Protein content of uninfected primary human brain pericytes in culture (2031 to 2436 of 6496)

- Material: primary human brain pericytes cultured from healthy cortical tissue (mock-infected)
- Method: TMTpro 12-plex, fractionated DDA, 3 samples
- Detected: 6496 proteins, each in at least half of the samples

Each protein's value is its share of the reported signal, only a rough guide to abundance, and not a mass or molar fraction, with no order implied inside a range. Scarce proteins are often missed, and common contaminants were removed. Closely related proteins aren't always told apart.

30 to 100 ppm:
AASDHPPT (L-aminoadipate-semialdehyde dehydrogenase-phosphopantetheinyl transferase); ABCB7 (Iron-sulfur clusters transporter ABCB7, mitochondrial); ABCF3 (ATP-binding cassette sub-family F member 3); ACBD5 (Acyl-CoA-binding domain-containing protein 5); ACP1 (Low molecular weight phosphotyrosine protein phosphatase); ACTR1A (Alpha-centractin); ADAM15 (Disintegrin and metalloproteinase domain-containing protein 15); ADPGK (ADP-dependent glucokinase); ADPRS (ADP-ribosylhydrolase ARH3); AGL (Glycogen debranching enzyme); AGPAT1 (1-acyl-sn-glycerol-3-phosphate acyltransferase alpha); AIP (AH receptor-interacting protein); ALDH16A1 (Aldehyde dehydrogenase family 16 member A1); ALDH4A1 (Delta-1-pyrroline-5-carboxylate dehydrogenase, mitochondrial); ALDOC (Fructose-bisphosphate aldolase C); ANKHD1 (Ankyrin repeat and KH domain-containing protein 1); ANO10 (Anoctamin-10); APLP2 (Amyloid beta precursor like protein 2); APOOL (MICOS complex subunit MIC27); ARFGAP2 (ADP-ribosylation factor GTPase-activating protein 2).
ARHGAP18 (Rho GTPase-activating protein 18); ARHGAP29 (Rho GTPase-activating protein 29); ARHGEF2 (Rho guanine nucleotide exchange factor 2); ARHGEF7 (Rho guanine nucleotide exchange factor 7); ARL1 (ADP-ribosylation factor-like protein 1); ARL8B (ADP-ribosylation factor-like protein 8B); ARMCX3 (Armadillo repeat-containing X-linked protein 3); ARPC5L (Actin-related protein 2/3 complex subunit 5-like protein); ARSA (Arylsulfatase A); ATAD3B (ATPase family AAA domain-containing protein 3B); ATG7 (Ubiquitin-like modifier-activating enzyme ATG7); ATP5F1D (ATP synthase F(1) complex subunit delta, mitochondrial); ATP6V1D (V-type proton ATPase subunit D); BAG6 (Large proline-rich protein BAG6); BCKDHA (2-oxoisovalerate dehydrogenase subunit alpha, mitochondrial); BCL2L13 (Bcl-2-like protein 13); BIN3 (Bridging integrator 3); BMS1 (Ribosome biogenesis protein BMS1 homolog); CARHSP1 (Calcium-regulated heat-stable protein 1); CASK (Peripheral plasma membrane protein CASK).
CD81 (CD81 antigen); CDC73 (Parafibromin); CDK1 (Cyclin-dependent kinase 1); CDK5 (Cyclin-dependent kinase 5); CDV3 (Protein CDV3 homolog); CHMP1B (Charged multivesicular body protein 1b); CHMP2B (Charged multivesicular body protein 2b); CHMP5 (Charged multivesicular body protein 5); CHP1 (Calcineurin B homologous protein 1); CLCC1 (Chloride channel CLIC-like protein 1); CLCN7 (H(+)/Cl(-) exchange transporter 7); CNTNAP1 (Contactin-associated protein 1); COA7 (Cytochrome c oxidase assembly factor 7); COASY (Bifunctional coenzyme A synthase); COL4A2 (Collagen alpha-2(IV) chain); COL8A1 (Collagen alpha-1(VIII) chain); COPS7A (COP9 signalosome complex subunit 7a); COPZ1 (Coatomer subunit zeta-1); CPNE1 (Copine-1); CRKL (Crk-like protein).
CROT (Peroxisomal carnitine O-octanoyltransferase); CSK (Tyrosine-protein kinase CSK); CSNK2A2 (Casein kinase II subunit alpha'); CSNK2B (Casein kinase II subunit beta); CTBS (Di-N-acetylchitobiase); CTTNBP2NL (CTTNBP2 N-terminal-like protein); CUL2 (Cullin-2); CWC15 (Spliceosome-associated protein CWC15 homolog); DAG1 (Dystroglycan 1); DBR1 (Lariat debranching enzyme); DCUN1D1 (DCN1-like protein 1); DDT (D-dopachrome decarboxylase); DDX39A (ATP-dependent RNA helicase DDX39A); DDX50 (ATP-dependent RNA helicase DDX50); DDX54 (ATP-dependent RNA helicase DDX54); DENR (Density-regulated protein); DERA (Deoxyribose-phosphate aldolase); DHCR24 (Delta(24)-sterol reductase); DHX16 (Pre-mRNA-splicing factor ATP-dependent RNA helicase DHX16); DHX36 (ATP-dependent DNA/RNA helicase DHX36).
DIABLO (Diablo IAP-binding mitochondrial protein); DIDO1 (Death-inducer obliterator 1); DNAJC1 (DnaJ homolog subfamily C member 1); DNAJC9 (DnaJ homolog subfamily C member 9); DNMBP (Dynamin-binding protein); DNMT1 (DNA (cytosine-5)-methyltransferase 1); DOCK7 (Dedicator of cytokinesis protein 7); DSG2 (Desmoglein-2); DYNC1LI2 (Cytoplasmic dynein 1 light intermediate chain 2); DYNLL1 (Dynein light chain 1, cytoplasmic); EHD4 (EH domain-containing protein 4); EIF2AK4 (eIF-2-alpha kinase GCN2); EIF2B2 (Translation initiation factor eIF2B subunit beta); EIF2B3 (Translation initiation factor eIF2B subunit gamma); EIF3K (Eukaryotic translation initiation factor 3 subunit K); EIF6 (Eukaryotic translation initiation factor 6); EMC7 (Endoplasmic reticulum membrane protein complex subunit 7); EML3 (Echinoderm microtubule-associated protein-like 3); ENDOD1 (Endonuclease domain-containing 1 protein); ENO2 (Gamma-enolase).
EPB41L1 (Band 4.1-like protein 1); ERLEC1 (Endoplasmic reticulum lectin 1); EXOC3 (Exocyst complex component 3); EXOSC10 (Exosome complex component 10); FABP4 (Fatty acid-binding protein, adipocyte); FAM114A2 (Protein FAM114A2); FDX1 (Adrenodoxin, mitochondrial); FDXR (NADPH:adrenodoxin oxidoreductase, mitochondrial); FIP1L1 (Pre-mRNA 3'-end-processing factor FIP1); FKBP11 (Peptidyl-prolyl cis-trans isomerase FKBP11); FMR1 (Fragile X messenger ribonucleoprotein 1); FNDC3B (Fibronectin type III domain-containing protein 3B); FUCA2 (Plasma alpha-L-fucosidase); FUNDC2 (FUN14 domain-containing protein 2); GALE (UDP-glucose 4-epimerase); GALNT7 (N-acetylgalactosaminyltransferase 7); GAR1 (H/ACA ribonucleoprotein complex subunit 1); GCC2 (GRIP and coiled-coil domain-containing protein 2); GFM2 (Ribosome-releasing factor 2, mitochondrial); GFUS (GDP-L-fucose synthase).
GGCT (Gamma-glutamylcyclotransferase); GHITM (Growth hormone-inducible transmembrane protein); GIT1 (ARF GTPase-activating protein GIT1); GLRX5 (Glutaredoxin-related protein 5, mitochondrial); GLYR1 (Cytokine-like nuclear factor N-PAC); GMDS (GDP-mannose 4,6 dehydratase); GMFB (Glia maturation factor beta); GMPPA (Mannose-1-phosphate guanylyltransferase regulatory subunit alpha); GNA11 (Guanine nucleotide-binding protein subunit alpha-11); GNA13 (Guanine nucleotide-binding protein subunit alpha-13); GNPDA2 (Glucosamine-6-phosphate deaminase 2); GOLGA5 (Golgin subfamily A member 5); GOSR2 (Golgi SNAP receptor complex member 2); GPC6 (Glypican-6); GRIPAP1 (GRIP1-associated protein 1); GRN (Progranulin); GTF2F2 (General transcription factor IIF subunit 2); GTF3C1 (General transcription factor 3C polypeptide 1); GTPBP1 (GTP-binding protein 1); HAGH (Hydroxyacylglutathione hydrolase, mitochondrial).
HDAC1 (Histone deacetylase 1); HDGFL3 (Hepatoma-derived growth factor-related protein 3); HELZ2 (3'-5' exoribonuclease HELZ2); HEXIM1 (Protein HEXIM1); HIP1 (Huntingtin-interacting protein 1); HMGB3 (High mobility group protein B3); HNRNPLL (Heterogeneous nuclear ribonucleoprotein L-like); HOOK3 (Protein Hook homolog 3); HPRT1 (Hypoxanthine-guanine phosphoribosyltransferase); HSPA14 (Heat shock 70 kDa protein 14); HSPA2 (Heat shock-related 70 kDa protein 2); IFI44 (Interferon-induced protein 44); IFIT2 (Interferon-induced protein with tetratricopeptide repeats 2); IGFBP7 (Insulin-like growth factor-binding protein 7); INTS3 (Integrator complex subunit 3); IRF2BPL (Probable E3 ubiquitin-protein ligase IRF2BPL); IRF9 (Interferon regulatory factor 9); ITPRID2 (Protein ITPRID2); IWS1 (Protein IWS1 homolog); JPT2 (Jupiter microtubule associated homolog 2).
KDM1A (Lysine-specific histone demethylase 1A); KDM3B (Lysine-specific demethylase 3B); KDSR (3-ketodihydrosphingosine reductase); KPNA6 (Importin subunit alpha-7); KRI1 (Protein KRI1 homolog); LAMTOR1 (Ragulator complex protein LAMTOR1); LARP7 (La-related protein 7); LEMD3 (Inner nuclear membrane protein Man1); LLGL1 (Lethal(2) giant larvae protein homolog 1); LNPK (Endoplasmic reticulum junction formation protein lunapark); LOXL2 (Lysyl oxidase homolog 2); LPCAT3 (Lysophospholipid acyltransferase 5); LRRC40 (Leucine-rich repeat-containing protein 40); LSM12 (Protein LSM12); LSM6 (U6 snRNA-associated Sm-like protein LSm6); LYPLA1 (Acyl-protein thioesterase 1); LYPLA2 (Acyl-protein thioesterase 2); MAP2K2 (Dual specificity mitogen-activated protein kinase kinase 2); MAP2K4 (Dual specificity mitogen-activated protein kinase kinase 4); MAPK14 (Mitogen-activated protein kinase 14).
MCCC1 (Methylcrotonoyl-CoA carboxylase subunit alpha, mitochondrial); MECP2 (Methyl-CpG-binding protein 2); MECR (Enoyl-[acyl-carrier-protein] reductase, mitochondrial); METAP2 (Methionine aminopeptidase 2); MFF (Mitochondrial fission factor); MFSD10 (Major facilitator superfamily domain-containing protein 10); MINPP1 (Multiple inositol polyphosphate phosphatase 1); MMS19 (MMS19 nucleotide excision repair protein homolog); MOV10 (Helicase MOV-10); MPG (DNA-3-methyladenine glycosylase); MPHOSPH10 (U3 small nucleolar ribonucleoprotein protein MPP10); MPZL1 (Myelin protein zero-like protein 1); MRPL4 (Large ribosomal subunit protein uL4m); MRPL43 (Large ribosomal subunit protein mL43); MRPL44 (Large ribosomal subunit protein mL44); MRPL53 (Large ribosomal subunit protein mL53); MRPS16 (Small ribosomal subunit protein bS16m); MRPS25 (Small ribosomal subunit protein mS25); MRPS34 (Small ribosomal subunit protein mS34); MRPS6 (Small ribosomal subunit protein bS6m).
MRPS7 (Small ribosomal subunit protein uS7m); MRRF (Ribosome-recycling factor, mitochondrial); MTHFD2 (Bifunctional methylenetetrahydrofolate dehydrogenase/cyclohydrolase, mitochondrial); MTMR6 (Phosphatidylinositol-3,5-bisphosphate 3-phosphatase MTMR6); MTPN (Myotrophin); MTX2 (Metaxin-2); MYG1 (MYG1 exonuclease); MYH16 (Putative uncharacterized protein MYH16); MYL12B (Myosin regulatory light chain 12B); MYO9B (Unconventional myosin-IXb); NADK2 (NAD kinase 2, mitochondrial); NAGLU (Alpha-N-acetylglucosaminidase); NAPRT (Nicotinate phosphoribosyltransferase); NAV1 (Neuron navigator 1); NCAPD2 (Condensin complex subunit 1); NCOR1 (Nuclear receptor corepressor 1); NCSTN (Nicastrin); NDUFA6 (NADH dehydrogenase [ubiquinone] 1 alpha subcomplex subunit 6); NDUFB5 (NADH dehydrogenase [ubiquinone] 1 beta subcomplex subunit 5, mitochondrial); NDUFB7 (NADH dehydrogenase [ubiquinone] 1 beta subcomplex subunit 7).
NDUFS5 (NADH dehydrogenase [ubiquinone] iron-sulfur protein 5); NDUFS8 (NADH dehydrogenase [ubiquinone] iron-sulfur protein 8, mitochondrial); NDUFV2 (NADH dehydrogenase [ubiquinone] flavoprotein 2, mitochondrial); NECAP2 (Adaptin ear-binding coat-associated protein 2); NELFB (Negative elongation factor B); NFS1 (Cysteine desulfurase); NIF3L1 (NIF3-like protein 1); NOC3L (Nucleolar complex protein 3 homolog); NOL6 (Nucleolar protein 6); NOP16 (Nucleolar protein 16); NPC1 (NPC intracellular cholesterol transporter 1); NT5C2 (Cytosolic purine 5'-nucleotidase); NT5DC1 (5'-nucleotidase domain-containing protein 1); NUDCD3 (NudC domain-containing protein 3); NUP50 (Nuclear pore complex protein Nup50); NUP85 (Nuclear pore complex protein Nup85); NUP88 (Nuclear pore complex protein Nup88); NUTF2 (Nuclear transport factor 2); OGFR (Opioid growth factor receptor); OGT (UDP-N-acetylglucosamine--peptide N-acetylglucosaminyltransferase 110 kDa subunit).
OS9 (Protein OS-9); P3H3 (Prolyl 3-hydroxylase 3); PACSIN3 (Protein kinase C and casein kinase substrate in neurons protein 3); PAF1 (RNA polymerase II-associated factor 1 homolog); PAM16 (Mitochondrial import inner membrane translocase subunit TIM16); PANK4 (4'-phosphopantetheine phosphatase); PAPSS2 (Bifunctional 3'-phosphoadenosine 5'-phosphosulfate synthase 2); PAXX (Protein PAXX); PBDC1 (Protein PBDC1); PCCB (Propionyl-CoA carboxylase beta chain, mitochondrial); PCDH7 (Protocadherin-7); PCYT2 (Ethanolamine-phosphate cytidylyltransferase); PDCD10 (Programmed cell death protein 10); PDE12 (2',5'-phosphodiesterase 12); PDP1 ([Pyruvate dehydrogenase [acetyl-transferring]]-phosphatase 1, mitochondrial); PDXDC1 (Pyridoxal-dependent decarboxylase domain-containing protein 1); PEF1 (Peflin); PELO (Protein pelota homolog); PELP1 (Proline-, glutamic acid- and leucine-rich protein 1); PFDN2 (Prefoldin subunit 2).
PGP (Glycerol-3-phosphate phosphatase); PHYH (Phytanoyl-CoA dioxygenase, peroxisomal); PI4KA (Phosphatidylinositol 4-kinase alpha); PIK3R1 (Phosphatidylinositol 3-kinase regulatory subunit alpha); PITPNA (Phosphatidylinositol transfer protein alpha isoform); PKN2 (Serine/threonine-protein kinase N2); PKP2 (Plakophilin-2); PLEKHA5 (Pleckstrin homology domain-containing family A member 5); PMVK (Phosphomevalonate kinase); PNP (Purine nucleoside phosphorylase); PPIH (Peptidyl-prolyl cis-trans isomerase H); PPP1CB (Serine/threonine-protein phosphatase PP1-beta catalytic subunit); PPT1 (Palmitoyl-protein thioesterase 1); PRAF2 (PRA1 family protein 2); PSMD10 (26S proteasome non-ATPase regulatory subunit 10); PSMD9 (26S proteasome non-ATPase regulatory subunit 9); PSMG1 (Proteasome assembly chaperone 1); PTGS1 (Prostaglandin G/H synthase 1); PTK7 (Inactive tyrosine-protein kinase 7); PTP4A2 (Protein tyrosine phosphatase type IVA 2).
PTPN12 (Tyrosine-protein phosphatase non-receptor type 12); PUM3 (Pumilio homolog 3); PUS1 (Pseudouridylate synthase 1 homolog); PWP2 (Periodic tryptophan protein 2 homolog); PYCR2 (Pyrroline-5-carboxylate reductase 2); PYM1 (Partner of Y14 and mago); RAB11FIP5 (Rab11 family-interacting protein 5); RAB5A (Ras-related protein Rab-5A); RAB5B (Ras-related protein Rab-5B); RAB8A (Ras-related protein Rab-8A); RAD23A (UV excision repair protein RAD23 homolog A); RALA (Ras-related protein Ral-A); RALB (Ras-related protein Ral-B); RANBP3 (Ran-binding protein 3); RARS2 (Probable arginine--tRNA ligase, mitochondrial); RAVER1 (Ribonucleoprotein PTB-binding 1); RBBP4 (Histone-binding protein RBBP4); RBCK1 (RanBP-type and C3HC4-type zinc finger-containing protein 1); RBM15 (RNA-binding protein 15); RBM17 (Splicing factor 45).
RBM28 (RNA-binding protein 28); RBM3 (RNA-binding protein 3); RELCH (RAB11-binding protein RELCH); RFTN1 (Raftlin); RMDN3 (Regulator of microtubule dynamics protein 3); RP2 (Protein XRP2); RPA2 (Replication protein A 32 kDa subunit); RPAP3 (RNA polymerase II-associated protein 3); RPS26 (Small ribosomal subunit protein eS26); RPS29 (Small ribosomal subunit protein uS14); RPS6KA3 (Ribosomal protein S6 kinase alpha-3); RRAGC (Ras-related GTP-binding protein C); RRAS2 (Ras-related protein R-Ras2); RRP1B (Ribosomal RNA processing protein 1 homolog B); RRP9 (U3 small nucleolar RNA-interacting protein 2); RWDD1 (RWD domain-containing protein 1); SCO1 (Protein SCO1 homolog, mitochondrial); SDAD1 (Protein SDA1 homolog); SEC23B (Protein transport protein Sec23B); SEC61B (Protein transport protein Sec61 subunit beta).
SEMA3C (Semaphorin-3C); SEPHS1 (Selenide, water dikinase 1); SERPINB8 (Serpin B8); SF3B4 (Splicing factor 3B subunit 4); SFN (14-3-3 protein sigma); SGSH (N-sulphoglucosamine sulphohydrolase); SH3GLB2 (Endophilin-B2); SHC1 (SHC-transforming protein 1); SHFL (Shiftless antiviral inhibitor of ribosomal frameshifting protein); SIAE (Sialate O-acetylesterase); SIL1 (Nucleotide exchange factor SIL1); SIN3A (Paired amphipathic helix protein Sin3a); SLC25A20 (Mitochondrial carnitine/acylcarnitine carrier protein); SLC25A46 (Mitochondrial outer membrane protein SLC25A46); SLC30A7 (Zinc transporter 7); SLC44A1 (Choline transporter-like protein 1); SNAP29 (Synaptosomal-associated protein 29); SNCA (Alpha-synuclein); SNRPC (U1 small nuclear ribonucleoprotein C); SNRPD3 (Small nuclear ribonucleoprotein Sm D3).
SNX27 (Sorting nexin-27); SORBS3 (Vinexin); SPATA20 (Spermatogenesis-associated protein 20); SPR (Sepiapterin reductase); SRSF10 (Serine/arginine-rich splicing factor 10); SRSF5 (Serine/arginine-rich splicing factor 5); SRSF9 (Serine/arginine-rich splicing factor 9); STRN (Striatin); SYNE2 (Nesprin-2); SYNM (Synemin); TACC1 (Transforming acidic coiled-coil-containing protein 1); TAGLN (Transgelin); TATDN1 (Deoxyribonuclease TATDN1); TBC1D15 (TBC1 domain family member 15); TBC1D5 (TBC1 domain family member 5); TBC1D9B (TBC1 domain family member 9B); TBCE (Tubulin-specific chaperone E); TBL3 (Transducin beta-like protein 3); TBRG4 (FAST kinase domain-containing protein 4); TCEA1 (Transcription elongation factor A protein 1).
THOC1 (THO complex subunit 1); THOC2 (THO complex subunit 2); THOC3 (THO complex subunit 3); TIA1 (Cytotoxic granule associated RNA binding protein TIA1); TKFC (Triokinase/FMN cyclase); TM9SF1 (Transmembrane 9 superfamily member 1); TM9SF4 (Transmembrane 9 superfamily member 4); TMED5 (Transmembrane emp24 domain-containing protein 5); TMEM230 (Transmembrane protein 230); TNFAIP2 (Tumor necrosis factor alpha-induced protein 2); TNPO3 (Transportin-3); TOMM34 (Mitochondrial import receptor subunit TOM34); TOP2A (DNA topoisomerase 2-alpha); TOR1AIP2 (Torsin-1A-interacting protein 2); TP53I3 (Quinone oxidoreductase PIG3); TPP1 (Tripeptidyl-peptidase 1); TRMT6 (tRNA (adenine(58)-N(1))-methyltransferase non-catalytic subunit TRM6); TSPYL1 (Testis-specific Y-encoded-like protein 1); TSR1 (Pre-rRNA-processing protein TSR1 homolog); TST (Thiosulfate sulfurtransferase).
TUBB4B (Tubulin beta-4B chain); U2AF1 (Splicing factor U2AF 35 kDa subunit); UBE2L3 (Ubiquitin-conjugating enzyme E2 L3); UBE2L6 (Ubiquitin/ISG15-conjugating enzyme E2 L6); UBXN4 (UBX domain-containing protein 4); UBXN6 (UBX domain-containing protein 6); UBXN7 (UBX domain-containing protein 7); UCHL5 (Ubiquitin carboxyl-terminal hydrolase isozyme L5); UQCC2 (Ubiquinol-cytochrome c reductase complex assembly factor 2); USP10 (Ubiquitin carboxyl-terminal hydrolase 10); USP39 (Ubiquitin carboxyl-terminal hydrolase 39); USP47 (Ubiquitin carboxyl-terminal hydrolase 47); UTP20 (Small subunit processome component 20 homolog); VPS16 (Vacuolar protein sorting-associated protein 16 homolog); VPS52 (Vacuolar protein sorting-associated protein 52 homolog); VWA8 (von Willebrand factor A domain-containing protein 8); WBP2 (WW domain-binding protein 2); WDR11 (WD repeat-containing protein 11); WDR18 (WD repeat-containing protein 18); WDR26 (WD repeat-containing protein 26).
WDR36 (WD repeat-containing protein 36); XPNPEP3 (Xaa-Pro aminopeptidase 3); XPOT (Exportin-T); XRN1 (5'-3' exoribonuclease 1); YY1 (Transcriptional repressor protein YY1); ZMYND8 (MYND-type zinc finger-containing chromatin reader ZMYND8).